# plst-1 PLaSTin (Actin bundling protein) homolog in Caenorhabditis elegans [U4PBU8]

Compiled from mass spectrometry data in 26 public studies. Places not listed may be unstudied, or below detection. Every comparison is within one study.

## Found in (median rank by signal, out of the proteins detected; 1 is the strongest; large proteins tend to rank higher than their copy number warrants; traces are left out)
  embryo — no. 430 of 1900 (1 study)
  adult worm — no. 460 of 2100 (1 study)
  dauer larva — no. 710 of 3100 (1 study)
  larva — no. 1000 of 3300 (1 study)
  whole body — no. 1400 of 4900 (6 studies, 180 to 2400)
  young adult — no. 1500 of 5200 (2 studies, 1500 to 1600)
  whole organism — no. 1400 of 4100 (6 studies, 1000 to 2200)
  intestine — no. 1100 of 2100 (1 study)
  whole animal — no. 1700 of 4700 (4 studies, 760 to 1900)
  L4 larva — no. 1000 of 1700 (1 study)
  gonad — no. 1600 of 2500 (1 study)

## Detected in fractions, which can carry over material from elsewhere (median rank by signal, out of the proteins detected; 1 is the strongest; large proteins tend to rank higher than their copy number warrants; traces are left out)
  whole-animal lysate, soluble fraction — no. 580 of 4000 (1 study)
  whole-animal lysate, insoluble fraction — no. 490 of 2700 (1 study)
  whole animal, insoluble fraction — no. 1000 of 3900 (1 study)

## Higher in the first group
  whole adult C. elegans worms; day 5 vs day 1 of adulthood, wild type: 1.6x (n=4)

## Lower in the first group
  whole daf-2(e1370) mutant Caenorhabditis elegans larvae; L3 larvae (exiting dauer) vs dauer larvae: 2.1x (n=3)

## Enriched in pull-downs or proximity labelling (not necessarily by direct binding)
  streptavidin pull-downs from Caenorhabditis elegans worms; UFD-3 TurboID pull-down vs no TurboID control: 4.3x (n=3)
  TurboID proximity-labelling pull-downs from adult Caenorhabditis elegans; TurboID::PRG-1 pull-down vs TurboID::PIE-1 3'UTR control: 5.6x (n=3)

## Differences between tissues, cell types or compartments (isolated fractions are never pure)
  Caenorhabditis elegans; gonad vs intestine, single-worm tissue: 2.7x lower (n=6)